Title: Gallus gallus A0A3Q2U702 (Limb and CNS expressed 1 like)

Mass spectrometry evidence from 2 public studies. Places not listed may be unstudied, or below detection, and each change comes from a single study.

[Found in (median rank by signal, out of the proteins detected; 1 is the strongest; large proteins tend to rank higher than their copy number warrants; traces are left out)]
• chondrogenic micromass culture	#3700 of 5900 (1 study)
• midbrain	#3900 of 5800 (1 study)

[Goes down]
• chondrogenic micromass cultures from chicken embryonic limb bud chondroprogenitor cells; day 15 vs day 1 of chondrogenic culture: 2.1x (n=3)